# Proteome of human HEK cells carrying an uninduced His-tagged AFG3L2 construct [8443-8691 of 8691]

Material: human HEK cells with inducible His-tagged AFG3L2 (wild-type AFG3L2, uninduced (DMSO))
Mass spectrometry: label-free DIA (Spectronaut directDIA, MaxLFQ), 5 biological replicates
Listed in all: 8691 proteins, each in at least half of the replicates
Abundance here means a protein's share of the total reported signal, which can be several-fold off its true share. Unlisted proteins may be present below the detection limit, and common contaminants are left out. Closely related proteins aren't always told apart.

Centromere protein R (ITGB3BP): 0.62 ppm; Speckle-type POZ protein-like (SPOPL): 0.62 ppm; Pleckstrin homology domain-containing family H member 1 (PLEKHH1): 0.62 ppm; Latent-transforming growth factor beta-binding protein 4 (LTBP4): 0.62 ppm; PiggyBac transposable element-derived protein 3 (PGBD3): 0.62 ppm; Rho guanine nucleotide exchange factor 3 (ARHGEF3): 0.62 ppm; Putative Polycomb group protein ASXL3 (ASXL3): 0.62 ppm; Zinc finger protein 236 (ZNF236): 0.62 ppm; Transcription termination factor 2, mitochondrial (MTERF2): 0.62 ppm; BICD family-like cargo adapter 1 (BICDL1): 0.61 ppm; Zinc finger protein with KRAB and SCAN domains 2 (ZKSCAN2): 0.61 ppm; Peroxisomal membrane protein PEX13 (PEX13): 0.61 ppm, detected in 3 of 5; DENN domain-containing protein 1B (DENND1B): 0.61 ppm; Transcription factor Sp1 (SP1): 0.61 ppm; Coiled-coil domain-containing protein 28A (CCDC28A): 0.61 ppm, detected in 4 of 5; S-adenosylmethionine synthase isoform type-1 (MAT1A): 0.61 ppm, detected in 4 of 5; Activin receptor type-2B (ACVR2B): 0.61 ppm; Rab proteins geranylgeranyltransferase component A 1 (CHM): 0.6 ppm; Zinc finger protein 233 (ZNF233): 0.6 ppm; Testis-expressed protein 9 (TEX9): 0.6 ppm.
Neuromodulin (GAP43): 0.6 ppm; Alkaline phosphatase, tissue-nonspecific isozyme (ALPL): 0.6 ppm; Meiosis-specific nuclear structural protein 1 (MNS1): 0.6 ppm; Zinc finger protein 185 (ZNF185): 0.6 ppm; Homeodomain-interacting protein kinase 1 (HIPK1): 0.59 ppm; Coiled-coil domain-containing protein 136 (CCDC136): 0.59 ppm; Protein tyrosine phosphatase domain-containing protein 1 (PTPDC1): 0.59 ppm; Uridine phosphorylase 1 (UPP1): 0.59 ppm; Zinc finger protein 589 (ZNF589): 0.58 ppm, detected in 4 of 5; Zinc finger protein 440 (ZNF440): 0.58 ppm; Jouberin (AHI1): 0.58 ppm, detected in 4 of 5; Zinc finger and SCAN domain-containing protein 32 (ZSCAN32): 0.58 ppm; Protein NOXP20 (FAM114A1): 0.58 ppm; Ankyrin repeat and IBR domain-containing protein 1 (ANKIB1): 0.58 ppm; Claudin-3 (CLDN3): 0.58 ppm, detected in 4 of 5; Arf-GAP with SH3 domain, ANK repeat and PH domain-containing protein 3 (ASAP3): 0.58 ppm; Peroxisomal membrane protein 11A (PEX11A): 0.58 ppm; Zinc finger protein 423 (ZNF423): 0.57 ppm; ADP-ribosylation factor-like protein 6-interacting protein 1 (ARL6IP1): 0.57 ppm, detected in 4 of 5; Hairy/enhancer-of-split related with YRPW motif-like protein (HEYL): 0.57 ppm.
Acyl-coenzyme A thioesterase 11 (ACOT11): 0.57 ppm; Zinc finger protein 549 (ZNF549): 0.57 ppm; Neural cell adhesion molecule L1 (L1CAM): 0.57 ppm; Zinc finger and BTB domain-containing protein 37 (ZBTB37): 0.57 ppm; Semaphorin-4G (SEMA4G): 0.56 ppm; Zinc finger protein 708 (ZNF708): 0.56 ppm; Krueppel-like factor 16 (KLF16): 0.56 ppm; Prominin-1 (PROM1): 0.56 ppm; Serine/threonine-protein kinase ICK (CILK1): 0.56 ppm; Zinc finger protein 398 (ZNF398): 0.56 ppm; Mast/stem cell growth factor receptor Kit (KIT): 0.56 ppm; Putative nuclease HARBI1 (HARBI1): 0.56 ppm; EF-hand calcium-binding domain-containing protein 4B (CRACR2A): 0.56 ppm; Inhibitor of growth protein 1 (ING1): 0.55 ppm, detected in 4 of 5; Calmodulin-binding transcription activator 1 (CAMTA1): 0.55 ppm; Platelet-derived growth factor D (PDGFD): 0.55 ppm; Syntaphilin (SNPH): 0.55 ppm; NF-kappa-B inhibitor-like protein 1 (NFKBIL1): 0.55 ppm; Ankyrin repeat domain-containing protein SOWAHB (SOWAHB): 0.55 ppm, detected in 4 of 5; Protein strawberry notch homolog 2 (SBNO2): 0.55 ppm.
Disintegrin and metalloproteinase domain-containing protein 21 (ADAM21): 0.54 ppm; Ectonucleoside triphosphate diphosphohydrolase 7 (ENTPD7): 0.54 ppm; Spermatogenesis-associated protein 7 (SPATA7): 0.54 ppm; Zinc finger protein 34 (ZNF34): 0.54 ppm; SET-binding protein (SETBP1): 0.54 ppm; N-terminal EF-hand calcium-binding protein 3 (NECAB3): 0.54 ppm; Zinc finger protein 44 (ZNF44): 0.53 ppm; Zinc finger protein 546 (ZNF546): 0.53 ppm; Spectrin beta chain, non-erythrocytic 4 (SPTBN4): 0.53 ppm, detected in 4 of 5; Ecto-NOX disulfide-thiol exchanger 2 (ENOX2): 0.52 ppm, detected in 4 of 5; Zinc finger and BTB domain-containing protein 38 (ZBTB38): 0.52 ppm, detected in 4 of 5; Rho-related GTP-binding protein RhoN (RND2): 0.51 ppm, detected in 4 of 5; Muscleblind-like protein 3 (MBNL3): 0.51 ppm; Zinc finger protein 160 (ZNF160): 0.51 ppm; Spindlin-3 (SPIN3): 0.51 ppm; Arf-GAP with GTPase, ANK repeat and PH domain-containing protein 2 (AGAP2): 0.51 ppm, detected in 4 of 5; Ubiquitin carboxyl-terminal hydrolase 45 (USP45): 0.51 ppm; Zinc finger protein 573 (ZNF573): 0.51 ppm, detected in 4 of 5; Transcription and mRNA export factor ENY2 (ENY2): 0.51 ppm; Protein MEMO1 (MEMO1): 0.51 ppm.
Cyclic AMP-responsive element-binding protein 5 (CREB5): 0.5 ppm, detected in 3 of 5; LIM homeobox transcription factor 1-beta (LMX1B): 0.5 ppm, detected in 4 of 5; NHS-like protein 2 (NHSL2): 0.5 ppm; AP-4 complex subunit sigma-1 (AP4S1): 0.5 ppm, detected in 3 of 5; Zinc finger and SCAN domain-containing protein 5A (ZSCAN5A): 0.5 ppm; Zinc finger protein 565 (ZNF565): 0.5 ppm; Pleckstrin homology domain-containing family M member 1 (PLEKHM1): 0.49 ppm; Homeobox protein Hox-B5 (HOXB5): 0.49 ppm, detected in 4 of 5; Caspase recruitment domain-containing protein 6 (CARD6): 0.49 ppm; Zinc finger protein 576 (ZNF576): 0.49 ppm, detected in 4 of 5; Clathrin coat assembly protein AP180 (SNAP91): 0.49 ppm, detected in 4 of 5; Multiple C2 and transmembrane domain-containing protein 1 (MCTP1): 0.48 ppm; Chaperonin-containing T-complex member BBS12 (BBS12): 0.48 ppm; Leukocyte receptor cluster member 9 (LENG9): 0.48 ppm; Semaphorin-7A (SEMA7A): 0.48 ppm, detected in 4 of 5; Zinc finger protein 697 (ZNF697): 0.48 ppm; MANSC domain-containing protein 1 (MANSC1): 0.48 ppm; Retinoic acid receptor alpha (RARA): 0.48 ppm, detected in 3 of 5; Calpain-5 (CAPN5): 0.47 ppm, detected in 4 of 5; Coiled-coil domain-containing protein 69 (CCDC69): 0.47 ppm.
E3 ubiquitin-protein ligase TRIM39 (TRIM39): 0.47 ppm; Zinc finger protein 175 (ZNF175): 0.47 ppm; Zinc finger protein 600 (ZNF600): 0.47 ppm, detected in 3 of 5; Fatty acid desaturase 3 (FADS3): 0.46 ppm; Zinc finger protein 416 (ZNF416): 0.46 ppm, detected in 4 of 5; Transmembrane and coiled-coil domain-containing protein 3 (TMCO3): 0.46 ppm; Cytochrome c oxidase subunit 6A1, mitochondrial (COX6A1): 0.46 ppm; Zinc finger protein 710 (ZNF710): 0.46 ppm; Syntenin-2 (SDCBP2): 0.45 ppm, detected in 3 of 5; Zinc finger protein 595 (ZNF595): 0.45 ppm, detected in 3 of 5; Pleckstrin homology-like domain family A member 2 (PHLDA2): 0.45 ppm; Zinc finger and SCAN domain-containing protein 20 (ZSCAN20): 0.45 ppm; Zinc finger protein 527 (ZNF527): 0.44 ppm, detected in 4 of 5; Bone morphogenetic protein 1 (BMP1): 0.44 ppm, detected in 3 of 5; Tissue factor (F3): 0.44 ppm, detected in 4 of 5; Filamin-A-interacting protein 1 (FILIP1): 0.44 ppm, detected in 4 of 5; Protein KIBRA (WWC1): 0.44 ppm; Mediator of RNA polymerase II transcription subunit 6 (MED6): 0.44 ppm; Mitochondrial 10-formyltetrahydrofolate dehydrogenase (ALDH1L2): 0.44 ppm, detected in 4 of 5; Zinc finger protein 678 (ZNF678): 0.44 ppm.
Glycerol-3-phosphate dehydrogenase [NAD(+)], cytoplasmic (GPD1): 0.44 ppm; Zinc finger CW-type PWWP domain protein 1 (ZCWPW1): 0.44 ppm; Zinc finger protein 28 (ZNF28): 0.43 ppm; Ubiquitin carboxyl-terminal hydrolase 35 (USP35): 0.43 ppm; Neuronal tyrosine-phosphorylated phosphoinositide-3-kinase adapter 2 (NYAP2): 0.43 ppm, detected in 3 of 5; Forkhead box protein N3 (FOXN3): 0.43 ppm; NAC-alpha domain-containing protein 1 (NACAD): 0.43 ppm; Calcium-activated potassium channel subunit alpha-1 (KCNMA1): 0.42 ppm, detected in 3 of 5; Protein DBF4 homolog B (DBF4B): 0.42 ppm; Neutral amino acid uniporter 4 (SLC36A4): 0.42 ppm, detected in 4 of 5; Kinesin-like protein KIF24 (KIF24): 0.42 ppm; Mastermind-like protein 3 (MAML3): 0.42 ppm, detected in 4 of 5; Zinc finger protein 548 (ZNF548): 0.42 ppm; Phosphatidylinositol N-acetylglucosaminyltransferase subunit Q (PIGQ): 0.42 ppm, detected in 4 of 5; Transcription factor RelB (RELB): 0.41 ppm, detected in 4 of 5; Galectin-8 (LGALS8): 0.41 ppm, detected in 3 of 5; RNA binding motif protein, X-linked-like-1 (RBMXL1): 0.41 ppm, detected in 4 of 5; Beta-1,4 N-acetylgalactosaminyltransferase 1 (B4GALNT1): 0.41 ppm; Zinc finger and SCAN domain-containing protein 12 (ZSCAN12): 0.41 ppm; Creatine kinase S-type, mitochondrial (CKMT2): 0.41 ppm.
Zinc finger protein 85 (ZNF85): 0.41 ppm; Keratinocyte differentiation factor 1 (KDF1): 0.4 ppm, detected in 4 of 5; Zinc finger protein 490 (ZNF490): 0.4 ppm; Frizzled-3 (FZD3): 0.4 ppm; Zinc finger protein 223 (ZNF223): 0.4 ppm, detected in 3 of 5; Aryl hydrocarbon receptor nuclear translocator 2 (ARNT2): 0.4 ppm, detected in 3 of 5; Ectonucleoside triphosphate diphosphohydrolase 4 (ENTPD4): 0.4 ppm; Katanin p60 ATPase-containing subunit A-like 2 (KATNAL2): 0.39 ppm, detected in 4 of 5; Zinc finger protein 93 (ZNF93): 0.39 ppm, detected in 4 of 5; Teneurin-4 (TENM4): 0.39 ppm, detected in 4 of 5; Krueppel-like factor 10 (KLF10): 0.39 ppm; Class E basic helix-loop-helix protein 40 (BHLHE40): 0.39 ppm; Ras-related protein Rab-17 (RAB17): 0.39 ppm, detected in 3 of 5; NF-kappa-B inhibitor epsilon (NFKBIE): 0.39 ppm; Band 4.1-like protein 4A (EPB41L4A): 0.39 ppm; Phosphatidylinositol 4,5-bisphosphate 5-phosphatase A (INPP5J): 0.39 ppm, detected in 4 of 5; Uncharacterized protein C11orf52 (C11orf52): 0.39 ppm; Zinc finger protein 550 (ZNF550): 0.38 ppm; Adhesion G-protein coupled receptor G2 (ADGRG2): 0.38 ppm, detected in 4 of 5; Fibroblast growth factor receptor 4 (FGFR4): 0.38 ppm.
Myoferlin (MYOF): 0.38 ppm; Hyaluronan and proteoglycan link protein 3 (HAPLN3): 0.38 ppm, detected in 3 of 5; Inositol polyphosphate 4-phosphatase type II (INPP4B): 0.38 ppm, detected in 4 of 5; N-alpha-acetyltransferase 60 (NAA60): 0.38 ppm; SKI/DACH domain-containing protein 1 (SKIDA1): 0.37 ppm; Transcriptional protein SWT1 (SWT1): 0.37 ppm; Semaphorin-4D (SEMA4D): 0.36 ppm; Zinc finger protein 749 (ZNF749): 0.36 ppm, detected in 3 of 5; Choline transporter-like protein 2 (SLC44A2): 0.36 ppm, detected in 4 of 5; Sulfotransferase 1A3 (SULT1A3/SULT1A4): 0.36 ppm; Signal transducer and activator of transcription 4 (STAT4): 0.36 ppm; 2-oxoglutarate dehydrogenase-like, mitochondrial (OGDHL): 0.36 ppm, detected in 4 of 5; IQ domain-containing protein C (IQCC): 0.35 ppm; Vitamin K-dependent protein S (PROS1): 0.35 ppm; Delta(14)-sterol reductase TM7SF2 (TM7SF2): 0.35 ppm, detected in 4 of 5; Ephrin type-A receptor 3 (EPHA3): 0.35 ppm; Ribosome-recycling factor, mitochondrial (MRRF): 0.34 ppm, detected in 4 of 5; Rhophilin-1 (RHPN1): 0.33 ppm, detected in 4 of 5; RasGAP-activating-like protein 1 (RASAL1): 0.33 ppm; Neurogenic locus notch homolog protein 3 (NOTCH3): 0.33 ppm, detected in 4 of 5.
Semaphorin-3A (SEMA3A): 0.32 ppm; Manganese-dependent ADP-ribose/CDP-alcohol diphosphatase (ADPRM): 0.32 ppm, detected in 3 of 5; Regulating synaptic membrane exocytosis protein 2 (RIMS2): 0.32 ppm; Zinc finger protein 784 (ZNF784): 0.32 ppm; Large ribosomal subunit protein eL37 (RPL37): 0.32 ppm, detected in 4 of 5; Protein fem-1 homolog C (FEM1C): 0.31 ppm, detected in 4 of 5; Protein lin-7 homolog B (LIN7B): 0.31 ppm, detected in 4 of 5; Zinc finger protein 426 (ZNF426): 0.3 ppm, detected in 4 of 5; E3 ubiquitin-protein ligase RNF19A (RNF19A): 0.3 ppm, detected in 4 of 5; Zinc finger protein 675 (ZNF675): 0.3 ppm, detected in 4 of 5; Transmembrane protein 208 (TMEM208): 0.3 ppm, detected in 4 of 5; Rho GTPase-activating protein 24 (ARHGAP24): 0.29 ppm; Zinc finger protein 222 (ZNF222): 0.29 ppm; Zinc finger protein 35 (ZNF35): 0.29 ppm, detected in 3 of 5; Protein furry homolog (FRY): 0.29 ppm, detected in 3 of 5; Tetranectin (CLEC3B): 0.29 ppm, detected in 4 of 5; Cytosolic Fe-S cluster assembly factor NUBP1 (NUBP1): 0.28 ppm, detected in 4 of 5; CRACD-like protein (CRACDL): 0.28 ppm, detected in 4 of 5; Centriole, cilia and spindle-associated protein (CCSAP): 0.28 ppm; Acetylcholinesterase (ACHE): 0.27 ppm, detected in 3 of 5.
Glutathione hydrolase 1 proenzyme (GGT1): 0.26 ppm, detected in 4 of 5; SH2 domain-containing adapter protein B (SHB): 0.26 ppm, detected in 3 of 5; 17-beta-hydroxysteroid dehydrogenase type 6 (HSD17B6): 0.25 ppm, detected in 4 of 5; Netrin-1 (NTN1): 0.25 ppm; Ninein-like protein (NINL): 0.25 ppm, detected in 4 of 5; Storkhead-box protein 1 (STOX1): 0.25 ppm, detected in 4 of 5; Thyroid hormone receptor beta (THRB): 0.25 ppm, detected in 4 of 5; Zinc finger protein 582 (ZNF582): 0.24 ppm; Transmembrane channel-like protein 7 (TMC7): 0.24 ppm; Protein C10 (C12orf57): 0.24 ppm, detected in 3 of 5; Serine protease HTRA1 (HTRA1): 0.23 ppm, detected in 3 of 5; Dynein axonemal intermediate chain 3 (DNAI3): 0.23 ppm, detected in 3 of 5; G protein-coupled receptor kinase 5 (GRK5): 0.22 ppm, detected in 4 of 5; Tumor necrosis factor alpha-induced protein 8 (TNFAIP8): 0.22 ppm, detected in 4 of 5; Zinc finger protein 182 (ZNF182): 0.22 ppm, detected in 4 of 5; Microtubule organization protein AKNA (AKNA): 0.22 ppm; Phospholipid-transporting ATPase VD (ATP10D): 0.22 ppm; Zinc finger protein 468 (ZNF468): 0.2 ppm; Pigment epithelium-derived factor (SERPINF1): 0.2 ppm, detected in 3 of 5; Carboxymethylenebutenolidase homolog (CMBL): 0.2 ppm, detected in 3 of 5.
BTB/POZ domain-containing protein KCTD21 (KCTD21): 0.2 ppm, detected in 4 of 5; Synapsin-1 (SYN1): 0.2 ppm, detected in 3 of 5; Zinc finger protein 256 (ZNF256): 0.19 ppm, detected in 3 of 5; Proline dehydrogenase 1, mitochondrial (PRODH): 0.19 ppm, detected in 3 of 5; Matrilin-2 (MATN2): 0.19 ppm; Tandem C2 domains nuclear protein (TC2N): 0.19 ppm; Proheparin-binding EGF-like growth factor (HBEGF): 0.19 ppm, detected in 3 of 5; Guanine nucleotide-binding protein subunit beta-4 (GNB4): 0.18 ppm, detected in 4 of 5; Serine/threonine-protein kinase BRSK1 (BRSK1): 0.18 ppm, detected in 3 of 5; Mirror-image polydactyly gene 1 protein (MIPOL1): 0.18 ppm; Tensin-2 (TNS2): 0.18 ppm, detected in 3 of 5; Tripartite motif-containing protein 16 (TRIM16): 0.18 ppm, detected in 4 of 5; Sorting nexin-24 (SNX24): 0.18 ppm, detected in 3 of 5; Thioredoxin-interacting protein (TXNIP): 0.17 ppm, detected in 3 of 5; Putative zinc finger protein 286B (ZNF286B): 0.16 ppm, detected in 3 of 5; Zinc finger protein 606 (ZNF606): 0.15 ppm, detected in 4 of 5; Ankyrin repeat and SOCS box protein 13 (ASB13): 0.14 ppm, detected in 3 of 5; Zinc finger protein 587B (ZNF587B): 0.14 ppm, detected in 3 of 5; Zinc finger protein 614 (ZNF614): 0.11 ppm, detected in 3 of 5; Mitochondrial glutathione transporter SLC25A39 (SLC25A39): 0.11 ppm, detected in 3 of 5.
Rap guanine nucleotide exchange factor 5 (RAPGEF5): 0.11 ppm, detected in 4 of 5; Tripartite motif-containing protein 46 (TRIM46): 0.11 ppm, detected in 3 of 5; Zinc finger protein Aiolos (IKZF3): 0.1 ppm, detected in 3 of 5; Synphilin-1 (SNCAIP): 0.092 ppm, detected in 3 of 5; Dehydrogenase/reductase SDR family member 2, mitochondrial (DHRS2): 0.092 ppm, detected in 3 of 5; Zinc finger protein 33A (ZNF33A): 0.086 ppm; Synaptotagmin-like protein 2 (SYTL2): 0.077 ppm, detected in 3 of 5; Golgi phosphoprotein 3 (GOLPH3): 0.072 ppm, detected in 4 of 5; V-type proton ATPase 116 kDa subunit a 3 (TCIRG1): 0.065 ppm, detected in 3 of 5.